## Phosphatidylcholine and phosphatidylethanolamine species in untreated human MCF-7 breast cancer cells

Human MCF-7 cells, an estrogen receptor-positive breast cancer line, were grown in RPMI medium and collected untreated at the start of a drug time course. Lipids were extracted with dichloromethane and methanol and quantified by direct-infusion tandem mass spectrometry with differential ion mobility. This panel covers phosphatidylcholines, phosphatidylethanolamines (including ether and plasmalogen forms) and their lyso forms; diacyl species are reported with their two fatty acyl chains and lyso species with their single chain.

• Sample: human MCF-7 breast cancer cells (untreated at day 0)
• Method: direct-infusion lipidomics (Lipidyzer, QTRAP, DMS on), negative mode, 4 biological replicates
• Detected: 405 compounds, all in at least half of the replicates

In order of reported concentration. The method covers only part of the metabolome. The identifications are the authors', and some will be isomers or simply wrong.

Rank	Metabolite	Found in
1	PC 16:0_18:1	4/4
2	PC 18:1_18:1	4/4
3	PE 18:1_18:1	4/4
4	PE 18:0_20:4	4/4
5	PC 16:0_16:1	4/4
6	PE 18:0_18:1	4/4
7	PC 16:0_16:0	4/4
8	PE 18:1_20:4	4/4
9	PC 16:1_18:1	4/4
10	PC 18:0_18:1	4/4
11	PE 16:0_18:1	4/4
12	PC 16:0_20:4	4/4
13	PC 16:0_18:2	4/4
14	PC 18:1_20:4	4/4
15	PC 14:0_16:0	4/4
16	PC 14:0_18:1	4/4
17	PC 18:0_20:4	4/4
18	PE 16:0_20:4	4/4
19	PC 18:1_18:2	4/4
20	PC 16:1_18:0	4/4
21	PE 18:1_18:2	4/4
22	PE 18:0_18:2	4/4
23	PE 18:0_22:5	4/4
24	PE 18:1_16:1	4/4
25	PC 16:0_18:0	4/4
26	PE 18:0_20:3	4/4
27	PC 18:0_18:2	4/4
28	PC 16:0_20:3	4/4
29	PC 14:0_16:1	4/4
30	PE 16:0_22:5	4/4
31	PE 18:1_22:5	4/4
32	PC 15:0_18:1	4/4
33	PC 16:0_22:5	4/4
34	PE 16:0_16:1	4/4
35	PE 18:1_20:3	4/4
36	PC 17:0_18:1	4/4
37	PE 18:0_22:4	4/4
38	PE P-16:0_20:4	4/4
39	PE 22:0_18:1	4/4
40	PC 18:1_20:3	4/4
41	PE 18:1_22:4	4/4
42	PE P-18:1_20:4	4/4
43	PC 18:2_16:1	4/4
44	PE 16:0_18:2	4/4
45	PE P-18:0_20:4	4/4
46	PE 18:0_16:1	4/4
47	PC 14:0_14:0	4/4
48	PE 16:0_22:4	4/4
49	PC 16:0_22:4	4/4
50	PE 18:0_22:6	4/4
51	PE O-18:0_20:4	4/4
52	PC 18:1_22:5	4/4
53	PE O-18:0_18:1	4/4
54	PC 18:1_20:1	4/4
55	PC 18:0_20:3	4/4
56	PC 17:0_16:1	4/4
57	PC 18:0_18:0	4/4
58	PC 15:0_16:1	4/4
59	LPE 18:0	4/4
60	PE 16:0_20:3	4/4
61	PE P-18:0_18:1	4/4
62	PC 14:0_18:0	4/4
63	LPC 16:0	4/4
64	PE 18:0_20:5	4/4
65	PE 18:1_22:6	4/4
66	PE 18:0_18:0	4/4
67	PC 16:0_20:1	4/4
68	LPE 18:1	4/4
69	PE 18:1_20:1	4/4
70	PE 17:0_20:4	4/4
71	PC 18:1_22:4	4/4
72	PC 18:2_20:4	4/4
73	PC 16:0_22:6	4/4
74	PE P-16:0_18:1	4/4
75	PC 14:0_18:2	4/4
76	LPC 18:1	4/4
77	PC 18:0_22:5	4/4
78	PE 16:0_22:6	4/4
79	PC 18:1_20:0	4/4
80	PC 17:0_20:4	4/4
81	PC 14:0_20:4	4/4
82	LPE 16:0	4/4
83	PC 16:0_20:2	4/4
84	PC 17:0_18:2	4/4
85	PC 18:2_18:2	4/4
86	PC 18:1_20:2	4/4
87	PE 18:1_20:5	4/4
88	PE P-18:1_18:1	4/4
89	PC 18:1_22:6	4/4
90	PC 15:0_20:4	4/4
91	PE 14:0_18:1	4/4
92	PE P-16:0_22:5	4/4
93	PC 15:0_18:2	4/4
94	PE 18:0_16:0	4/4
95	PE 18:2_20:4	4/4
96	PE 18:1_20:2	4/4
97	PE 18:2_16:1	4/4
98	PE 17:0_18:1	4/4
99	PC 18:0_22:4	4/4
100	PC 18:0_22:6	4/4
101	PC 16:0_14:1	4/4
102	PC 18:2_20:1	4/4
103	PE 16:0_16:0	4/4
104	PC 16:0_20:5	4/4
105	PC 17:0_20:3	4/4
106	PC 18:1_20:5	4/4
107	LPC 18:0	4/4
108	PC 18:0_20:5	4/4
109	PC 17:0_22:5	4/4
110	PC 16:0_18:3	4/4
111	PC 17:0_22:6	4/4
112	PC 20:0_20:4	4/4
113	PE 18:0_20:2	4/4
114	PC 12:0_18:1	3/4
115	PC 17:0_22:4	4/4
116	PC 15:0_20:3	4/4
117	LPC 16:1	4/4
118	PE 17:0_22:5	4/4
119	PC 16:1_20:0	4/4
120	PC 18:2_20:3	4/4
121	PC 14:0_22:5	4/4
122	PE 17:0_22:4	4/4
123	PE P-16:0_18:2	4/4
124	PC 15:0_22:5	4/4
125	PC 15:0_22:4	4/4
126	PE P-18:1_16:1	4/4
127	PC 17:0_18:3	4/4
128	PC 18:2_22:4	4/4
129	PE O-18:0_22:5	4/4
130	PC 17:0_20:5	4/4
131	PC 15:0_22:6	4/4
132	PC 15:0_14:1	4/4
133	PE P-18:0_22:5	4/4
134	PC 15:0_20:5	4/4
135	LPE 16:1	4/4
136	PC 14:0_20:3	4/4
137	PC 18:2_22:5	4/4
138	PE P-16:0_20:3	4/4
139	LPC 20:4	4/4
140	PC 18:1_18:3	4/4
141	PC 14:0_22:4	4/4
142	PE P-18:0_16:1	4/4
143	PE P-18:1_22:5	4/4
144	PE 15:0_18:1	4/4
145	PE 17:0_22:2	4/4
146	PE O-18:0_16:1	4/4
147	PC 18:1_22:2	4/4
148	PC 18:0_20:1	4/4
149	PE P-16:0_22:4	4/4
150	PC 18:0_20:2	4/4
151	PC 14:1_17:0	4/4
152	PE P-18:0_18:2	4/4
153	PE 17:0_22:6	4/4
154	PC 15:0_18:3	4/4
155	PE P-16:0_16:1	4/4
156	PC 18:2_20:2	4/4
157	PE 16:0_20:5	4/4
158	PE 18:0_20:1	4/4
159	PC 18:2_22:6	4/4
160	PC 18:2_20:0	4/4
161	PE O-18:0_18:2	4/4
162	PC 14:0_20:1	4/4
163	PE P-18:1_16:0	4/4
164	PC 18:0_18:3	4/4
165	PE 17:0_20:3	4/4
166	PE 18:1_18:3	4/4
167	PC 12:0_16:0	4/4
168	PE O-16:0_18:1	4/4
169	PC 18:2_22:1	4/4
170	PE P-18:0_16:0	4/4
171	PC 12:0_22:4	4/4
172	PC 12:0_18:0	4/4
173	LPC 20:3	4/4
174	PC 16:0_22:2	4/4
175	PC 14:0_22:6	4/4
176	PE P-16:1_18:1	4/4
177	PE 18:1_22:1	4/4
178	PE P-18:0_18:0	4/4
179	PE 18:0_15:0	4/4
180	PE 18:0_18:3	4/4
181	PE P-18:1_18:2	4/4
182	LPC 14:0	4/4
183	PE 14:0_20:4	4/4
184	PE P-16:0_22:6	4/4
185	PC 18:1_22:1	4/4
186	PE 18:2_18:2	4/4
187	PE O-18:0_22:4	4/4
188	LPC 18:2	4/4
189	PC 18:2_20:5	4/4
190	PC 18:2_22:2	4/4
191	PE 18:1_22:2	4/4
192	PC 20:0_22:5	4/4
193	PC 20:0_20:5	4/4
194	LPC 20:1	4/4
195	PC 18:0_22:2	4/4
196	PC 18:0_20:0	4/4
197	PE O-16:0_20:4	4/4
198	PC 20:0_22:6	4/4
199	PE 18:1_14:1	4/4
200	LPC 20:2	4/4
201	PE P-18:0_20:3	4/4
202	LPC 15:0	4/4
203	PC 14:0_20:2	4/4
204	PE 16:0_20:2	4/4
205	LPC 12:0	4/4
206	PC 20:0_22:4	4/4
207	PE 16:0_20:1	4/4
208	LPC 22:0	4/4
209	LPC 20:5	4/4
210	LPC 22:5	4/4
211	PC 14:1_18:1	4/4
212	PC 20:0_18:4	4/4
213	LPC 22:4	4/4
214	PE 18:0_22:2	4/4
215	PC 16:0_22:1	4/4
216	PE 15:0_20:4	4/4
217	LPC 24:0	4/4
218	PE P-18:0_22:4	4/4
219	PC 12:0_22:2	4/4
220	PE O-18:0_20:3	4/4
221	PC 12:0_22:5	4/4
222	LPC 14:1	4/4
223	PC 20:0_22:2	4/4
224	PC 20:0_20:3	4/4
225	PC 12:0_22:6	4/4
226	PE P-18:1_20:3	4/4
227	LPC 22:2	4/4
228	LPC 22:6	4/4
229	LPC 20:0	4/4
230	LPC 22:1	4/4
231	PE P-18:1_22:4	4/4
232	PE 18:0_17:0	4/4
233	LPC 24:1	4/4
234	PE 18:2_22:5	4/4
235	PE 17:0_20:2	4/4
236	PC 14:1_18:0	4/4
237	PC 14:0_18:3	4/4
238	PE P-18:1_22:6	4/4
239	PE 18:2_20:1	4/4
240	PE 17:0_18:4	4/4
241	PE 15:0_16:0	4/4
242	LPE 14:0	4/4
243	PC 18:2_18:3	4/4
244	PC 14:0_20:5	4/4
245	PE O-18:0_22:6	4/4
246	PC 12:0_14:1	4/4
247	PE 14:0_22:5	4/4
248	PC 12:0_20:4	4/4
249	PC 14:0_14:1	4/4
250	PE P-18:0_22:6	4/4
251	PE 15:0_22:5	4/4
252	PC 18:1_18:4	4/4
253	PC 14:1_20:0	4/4
254	PE 17:0_20:5	4/4
255	LPE 18:2	4/4
256	LPE 14:1	4/4
257	LPE 15:0	4/4
258	PC 18:0_18:4	4/4
259	PC 16:0_18:4	4/4
260	PE 14:0_16:1	4/4
261	PE 18:2_22:4	4/4
262	PC 14:0_22:2	4/4
263	LPE 12:0	4/4
264	PC 12:0_20:5	4/4
265	PC 14:0_18:4	4/4
266	PC 20:0_20:2	4/4
267	PC 12:0_20:2	4/4
268	PE 15:0_22:4	4/4
269	PC 18:2_18:4	4/4
270	PE P-14:0_18:1	4/4
271	PE P-18:1_20:5	4/4
272	PE P-18:2_20:4	4/4
273	PC 20:0_18:3	4/4
274	PE O-16:0_22:5	4/4
275	LPC 17:0	4/4
276	PE 16:0_18:3	4/4
277	PC 12:0_18:4	4/4
278	PC 12:0_18:3	4/4
279	PE P-18:0_20:5	4/4
280	PC 18:2_14:1	4/4
281	PC 12:0_18:2	4/4
282	LPC 18:3	4/4
283	PE 15:0_22:1	4/4
284	PE 14:0_22:6	4/4
285	PE 15:0_22:2	4/4
286	PE 14:0_22:4	4/4
287	PE 15:0_22:6	4/4
288	PC 18:0_22:1	4/4
289	PE 15:0_16:1	4/4
290	PE 18:2_20:3	4/4
291	PE 15:0_20:3	4/4
292	PE 17:0_18:3	4/4
293	LPC 18:4	4/4
294	PE 17:0_16:1	4/4
295	PE 14:0_16:0	4/4
296	PE O-18:0_20:5	4/4
297	PC 14:0_22:1	4/4
298	PE 17:0_18:2	4/4
299	PC 12:0_20:1	4/4
300	PE 18:2_22:6	4/4
301	PE 15:0_20:5	4/4
302	PE 15:0_18:2	4/4
303	PC 20:0_20:1	4/4
304	PE 18:2_22:1	4/4
305	PE 14:0_18:2	4/4
306	LPE 17:0	4/4
307	PE O-16:0_22:4	4/4
308	PE P-16:0_20:5	4/4
309	PE 15:0_18:4	4/4
310	PE O-18:0_18:0	4/4
311	PE 15:0_20:2	4/4
312	PE O-16:0_22:6	4/4
313	PE O-18:0_16:0	4/4
314	PE 15:0_14:1	4/4
315	PE P-16:0_16:0	4/4
316	PE 16:0_17:0	4/4
317	PE 15:0_18:3	4/4
318	PE 18:2_20:5	4/4
319	PE 18:2_14:1	4/4
320	PE 18:2_22:2	4/4
321	PE 18:2_20:2	4/4
322	LPE 20:4	4/4
323	PE P-18:0_22:2	4/4
324	PE P-16:0_18:0	4/4
325	PE O-16:0_18:2	4/4
326	PE 18:0_14:0	4/4
327	PE P-18:2_22:6	4/4
328	PE O-18:0_22:2	4/4
329	PE P-18:1_22:2	4/4
330	PE 14:0_20:3	4/4
331	PE P-18:1_18:0	4/4
332	LPE 18:4	4/4
333	PE O-16:0_20:3	4/4
334	PE O-16:0_16:1	4/4
335	LPE 20:1	4/4
336	LPE 18:3	4/4
337	PE 16:0_22:2	4/4
338	PE P-16:0_20:2	4/4
339	PE 18:0_14:1	4/4
340	PE O-18:0_20:2	4/4
341	PE P-18:0_20:1	4/4
342	PE P-18:0_20:2	4/4
343	PE P-16:0_18:3	4/4
344	PE O-16:0_20:2	4/4
345	PE O-16:0_20:5	4/4
346	PE O-16:0_18:0	4/4
347	PE 14:0_20:2	4/4
348	PE O-16:0_16:0	4/4
349	PE P-18:1_20:2	4/4
350	PE P-18:1_18:3	4/4
351	PE O-18:0_18:3	4/4
352	PE 18:1_18:4	4/4
353	PE 14:0_20:5	4/4
354	PE P-18:0_18:3	4/4
355	PE 14:0_14:0	4/4
356	LPE 20:3	4/4
357	PE 18:2_18:3	4/4
358	PE 16:0_22:1	4/4
359	PE 18:0_18:4	4/4
360	PE O-16:0_18:3	4/4
361	PE P-14:0_18:0	4/4
362	PE 14:0_18:4	4/4
363	PE 14:0_20:1	4/4
364	PE P-16:0_22:2	4/4
365	PE 16:0_18:4	4/4
366	PE 14:0_18:3	4/4
367	PE 18:2_18:4	4/4
368	PE 14:1_16:0	4/4
369	PE O-16:0_22:2	4/4
370	PE P-18:2_18:2	4/4
371	PE O-18:0_20:1	4/4
372	PE O-18:0_18:4	4/4
373	PE 14:0_22:2	4/4
374	PE P-18:0_18:4	4/4
375	PE P-16:0_20:1	4/4
376	PE O-16:0_18:4	4/4
377	PE P-18:1_18:4	4/4
378	LPE 20:0	4/4
379	PE P-18:0_22:1	4/4
380	PE P-16:0_18:4	4/4
381	LPE 20:2	4/4
382	PE P-18:1_20:1	4/4
383	LPE 22:5	4/4
384	LPE 22:2	4/4
385	LPE 22:4	4/4
386	PE O-16:0_14:1	4/4
387	PE 17:0_14:1	4/4
388	PE O-16:0_20:1	4/4
389	LPE 22:0	4/4
390	LPE 20:5	4/4
391	PE P-14:1_18:1	4/4
392	LPE 22:1	4/4
393	PE 14:0_14:1	4/4
394	LPE 22:6	4/4
395	PE P-18:1_22:1	4/4
396	PE P-18:0_14:1	4/4
397	PE O-18:0_14:1	4/4
398	LPE 24:1	4/4
399	PE P-16:0_14:1	4/4
400	LPE 24:0	4/4
401	PE 14:0_22:1	4/4
402	PE O-16:0_22:1	4/4
403	PE P-16:0_22:1	4/4
404	PE P-18:1_14:1	4/4
405	PE O-18:0_22:1	4/4

Species with palmitate (16:0) and oleate (18:1) chains lead the list, headed by PC 16:0_18:1, as is typical of cultured cell membranes. PE 18:0_20:4 is the most abundant arachidonate-containing species. Lyso species and plasmalogen PE rank well below the leading diacyl lipids.